# Protein composition of human blood plasma from adults undergoing cardiac surgery with cardiopulmonary bypass (rows 1–152 of 305)

EDTA plasma was collected from adults having on-pump cardiac surgery, once before anaesthesia was induced and again on the first postoperative day, and was digested whole without depletion of abundant proteins. Cardiopulmonary bypass and surgical trauma trigger a systemic inflammatory and acute phase response in which the liver changes its output of many circulating proteins. This page pools the samples taken before and after surgery.

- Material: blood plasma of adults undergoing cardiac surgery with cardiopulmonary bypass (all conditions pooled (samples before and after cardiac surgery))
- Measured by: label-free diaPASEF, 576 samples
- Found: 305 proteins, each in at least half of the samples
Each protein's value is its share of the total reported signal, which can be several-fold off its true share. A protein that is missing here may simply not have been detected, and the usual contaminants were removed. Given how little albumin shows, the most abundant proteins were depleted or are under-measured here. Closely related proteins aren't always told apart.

1. ALB – Albumin; 88000 ppm
2. IGHG1 – Immunoglobulin heavy constant gamma 1; 55000 ppm
3. TF – Serotransferrin; 54000 ppm
4. IGHA1 – Immunoglobulin heavy constant alpha 1; 38000 ppm
5. IGHG2 – Immunoglobulin heavy constant gamma 2; 37000 ppm
6. APOA1 – Apolipoprotein A-I; 36000 ppm
7. HP – Haptoglobin; 35000 ppm
8. C3 – Complement C3; 34000 ppm
9. SERPINA1 – Alpha-1-antitrypsin; 29000 ppm
10. HPX – Hemopexin; 29000 ppm
11. A2M – Alpha-2-macroglobulin; 29000 ppm
12. IGLC2 – Immunoglobulin lambda constant 2; 28000 ppm
13. SERPINA3 – Alpha-1-antichymotrypsin; 24000 ppm
14. IGKV4-1 – Immunoglobulin kappa variable 4-1; 22000 ppm
15. IGKC – Immunoglobulin kappa constant; 16000 ppm
16. FGB – Fibrinogen beta chain; 15000 ppm
17. FGG – Fibrinogen gamma chain; 14000 ppm
18. IGHG3 – Immunoglobulin heavy constant gamma 3; 14000 ppm
19. SERPING1 – Plasma protease C1 inhibitor; 14000 ppm
20. ORM1 – Alpha-1-acid glycoprotein 1; 14000 ppm
21. FGA – Fibrinogen alpha chain; 13000 ppm
22. ITIH2 – Inter-alpha-trypsin inhibitor heavy chain H2; 12000 ppm
23. IGHM – Immunoglobulin heavy constant mu; 12000 ppm
24. AHSG – Alpha-2-HS-glycoprotein; 11000 ppm
25. SERPINC1 – Antithrombin-III; 11000 ppm
26. TTR – Transthyretin; 11000 ppm
27. APOB – Apolipoprotein B-100; 9800 ppm
28. IGHG4 – Immunoglobulin heavy constant gamma 4; 9600 ppm
29. APOH – Beta-2-glycoprotein 1; 9300 ppm
30. C4A – Complement C4-A; 9200 ppm
31. CP – Ceruloplasmin; 9200 ppm
32. IGHV3-7 – Immunoglobulin heavy variable 3-7; 9100 ppm
33. KNG1 – Kininogen-1; 8200 ppm
34. HBB – Hemoglobin subunit beta; 8000 ppm
35. CFH – Complement factor H; 7000 ppm
36. IGKV2-28/IGKV2D-28 – Immunoglobulin kappa variable 2-28; 6700 ppm
37. IGKV3D-11/IGKV3-11 – Immunoglobulin kappa variable 3D-11; 6700 ppm
38. ITIH4 – Inter-alpha-trypsin inhibitor heavy chain H4; 6500 ppm
39. GC – Vitamin D-binding protein; 6400 ppm
40. A1BG – Alpha-1B-glycoprotein; 6300 ppm
41. VTN – Vitronectin; 6200 ppm
42. C4BPA – C4b-binding protein alpha chain; 5900 ppm
43. IGHV3-30/IGHV3-30-5 – Immunoglobulin heavy variable 3-30; 5800 ppm
44. CFB – Complement factor B; 5500 ppm
45. PLG – Plasminogen; 5400 ppm
46. HRG – Histidine-rich glycoprotein; 4900 ppm
47. AMBP – Protein AMBP; 4200 ppm
48. CLU – Clusterin; 4100 ppm
49. SAA4 – Serum amyloid A-4 protein; 4000 ppm
50. F2 – Prothrombin; 3700 ppm
51. IGKV3-20 – Immunoglobulin kappa variable 3-20; 3700 ppm
52. HBA1 – Hemoglobin subunit alpha; 3700 ppm
53. APOA4 – Apolipoprotein A-IV; 3600 ppm
54. IGHV3-49 – Immunoglobulin heavy variable 3-49; 3500 ppm
55. C9 – Complement component C9; 3400 ppm
56. AZGP1 – Zinc-alpha-2-glycoprotein; 3400 ppm
57. ITIH1 – Inter-alpha-trypsin inhibitor heavy chain H1; 3300 ppm
58. PON1 – Serum paraoxonase/arylesterase 1; 3300 ppm
59. GSN – Gelsolin; 2800 ppm
60. AGT – Angiotensinogen; 2800 ppm
61. APCS – Serum amyloid P-component; 2700 ppm
62. C1QC – Complement C1q subcomponent subunit C; 2700 ppm
63. SERPIND1 – Heparin cofactor 2; 2500 ppm
64. SERPINF2 – Alpha-2-antiplasmin; 2500 ppm
65. APOE – Apolipoprotein E; 2400 ppm
66. IGHA2 – Immunoglobulin heavy constant alpha 2; 2400 ppm
67. APOA2 – Apolipoprotein A-II; 2200 ppm
68. APOD – Apolipoprotein D; 2100 ppm
69. AFM – Afamin; 2000 ppm
70. C4B – Complement C4-B; 1900 ppm
71. SERPINA6 – Corticosteroid-binding globulin; 1900 ppm
72. APOC3 – Apolipoprotein C-III; 1800 ppm
73. APOL1 – Apolipoprotein L1; 1800 ppm
74. RBP4 – Retinol-binding protein 4; 1800 ppm
75. CFI – Complement factor I; 1700 ppm
76. PGLYRP2 – N-acetylmuramoyl-L-alanine amidase; 1700 ppm
77. IGKV1-39/IGKV1D-39 – Immunoglobulin kappa variable 1-39; 1500 ppm
78. KLKB1 – Plasma kallikrein; 1500 ppm
79. IGKV3-7 – Probable non-functional immunoglobulin kappa variable 3-7; 1500 ppm
80. IGKV1-5 – Immunoglobulin kappa variable 1-5; 1500 ppm
81. HPR – Haptoglobin-related protein; 1400 ppm
82. IGKV3D-15 – Immunoglobulin kappa variable 3D-15; 1400 ppm
83. APOC1 – Apolipoprotein C-I; 1300 ppm
84. JCHAIN – Immunoglobulin J chain; 1300 ppm
85. C5 – Complement C5; 1300 ppm
86. SERPINF1 – Pigment epithelium-derived factor; 1300 ppm
87. IGLV3-9 – Immunoglobulin lambda variable 3-9; 1300 ppm
88. C1R – Complement C1r subcomponent; 1300 ppm
89. IGKV2D-24/IGKV2-24 – Probable non-functional immunoglobulin kappa variable 2D-24; 1200 ppm
90. C8A – Complement component C8 alpha chain; 1200 ppm
91. IGLV1-47 – Immunoglobulin lambda variable 1-47; 1200 ppm
92. C7 – Complement component C7; 1200 ppm
93. C2 – Complement C2; 1100 ppm
94. SAA1 – Serum amyloid A-1 protein; 1100 ppm
95. CPN2 – Carboxypeptidase N subunit 2; 1100 ppm
96. C1S – Complement C1s subcomponent; 1100 ppm
97. ATRN – Attractin; 1100 ppm
98. IGHV5-51 – Immunoglobulin heavy variable 5-51; 1100 ppm
99. LRG1 – Leucine-rich alpha-2-glycoprotein; 1100 ppm
100. C1QB – Complement C1q subcomponent subunit B; 1100 ppm
101. C6 – Complement component C6; 1100 ppm
102. IGKV3D-20 – Immunoglobulin kappa variable 3D-20; 1000 ppm
103. SERPINA4 – Kallistatin; 1000 ppm
104. ITIH3 – Inter-alpha-trypsin inhibitor heavy chain H3; 980 ppm
105. CRP – C-reactive protein; 980 ppm
106. CD5L – CD5 antigen-like; 910 ppm
107. IGHV3-38 – Probable non-functional immunoglobulin heavy variable 3-38; 900 ppm
108. GPX3 – Glutathione peroxidase 3; 880 ppm
109. IGKV1-27 – Immunoglobulin kappa variable 1-27; 870 ppm
110. IGFALS – Insulin-like growth factor-binding protein complex acid labile subunit; 790 ppm
111. C8G – Complement component C8 gamma chain; 750 ppm
112. PROS1 – Vitamin K-dependent protein S; 730 ppm
113. SERPINA7 – Thyroxine-binding globulin; 720 ppm
114. TFRC – Transferrin receptor protein 1; 690 ppm
115. C8B – Complement component C8 beta chain; 690 ppm
116. BCHE – Cholinesterase; 650 ppm
117. LUM – Lumican; 650 ppm
118. F12 – Coagulation factor XII; 650 ppm
119. F10 – Coagulation factor X; 620 ppm
120. FBLN1 – Fibulin-1; 580 ppm
121. CPN1 – Carboxypeptidase N catalytic chain; 570 ppm
122. APOM – Apolipoprotein M; 560 ppm
123. GPLD1 – Phosphatidylinositol-glycan-specific phospholipase D; 550 ppm
124. LBP – Lipopolysaccharide-binding protein; 540 ppm
125. IGHD – Immunoglobulin heavy constant delta; 540 ppm
126. CLEC3B – Tetranectin; 500 ppm
127. IGHV4-38-2 – Immunoglobulin heavy variable 4-38-2; 500 ppm
128. LGALS3BP – Galectin-3-binding protein; 490 ppm
129. C1QA – Complement C1q subcomponent subunit A; 490 ppm
130. F9 – Coagulation factor IX; 490 ppm
131. IGLL1 – Immunoglobulin lambda-like polypeptide 1; 470 ppm
132. IGHV3-43D – Immunoglobulin heavy variable 3-43D; 470 ppm
133. IGHV1-2 – Immunoglobulin heavy variable 1-2; 460 ppm
134. LPA – Apolipoprotein(a); 450 ppm
135. FN1 – Fibronectin; 420 ppm
136. C1RL – Complement C1r subcomponent-like protein; 410 ppm
137. IGKV1D-33/IGKV1-33 – Immunoglobulin kappa variable 1D-33; 410 ppm
138. IGLV8-61 – Immunoglobulin lambda variable 8-61; 410 ppm
139. IGLV2-18 – Immunoglobulin lambda variable 2-18; 390 ppm
140. CPB2 – Carboxypeptidase B2; 390 ppm
141. ACTB/ACTG1 – Actin, cytoplasmic 1; 360 ppm
142. CFHR1 – Complement factor H-related protein 1; 360 ppm
143. SHBG – Sex hormone-binding globulin; 330 ppm
144. PLIN1 – Perilipin-1; 330 ppm
145. IGHV1-46 – Immunoglobulin heavy variable 1-46; 330 ppm
146. SAA2 – Serum amyloid A-2 protein; 320 ppm
147. IGHV1-45 – Immunoglobulin heavy variable 1-45; 310 ppm
148. HABP2 – Factor VII-activating protease; 310 ppm
149. CD14 – Monocyte differentiation antigen CD14; 310 ppm
150. CFD – Complement factor D; 310 ppm
151. F5 – Coagulation factor V; 310 ppm
152. ECM1 – Extracellular matrix protein 1; 300 ppm

Values are each protein's share of total measured protein intensity, not absolute amounts. The 576 samples come from 192 patients, each sampled before and after surgery, so they are not independent individuals. Albumin, immunoglobulins, transferrin, apolipoprotein A-I and complement C3 lead the list, as expected for undepleted plasma. Acute phase proteins such as haptoglobin, alpha-1-antichymotrypsin and alpha-1-acid glycoprotein are prominent, and their levels here reflect a mix of preoperative and postoperative samples. Haemoglobin beta is also detected, which may reflect haemolysis, a known effect of cardiopulmonary bypass, or handling of the blood samples.